## Arabidopsis thaliana DME (Transcriptional activator DEMETER)

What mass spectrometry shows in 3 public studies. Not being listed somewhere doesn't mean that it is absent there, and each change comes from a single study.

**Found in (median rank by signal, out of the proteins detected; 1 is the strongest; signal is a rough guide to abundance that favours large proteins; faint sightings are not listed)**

whole plant — #3500 of 7600 (2 studies, 2700 to 4200)

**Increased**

carbon starvation vs control with carbon, in atg5 knockout, in Arabidopsis thaliana plants: 2x (n=4)

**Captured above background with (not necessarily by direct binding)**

CHR4 pull-down vs YFP alone, in GFP-trap pull-downs from nuclei of Arabidopsis thaliana shoot tissue: quantified only in CHR4 bait (n=3)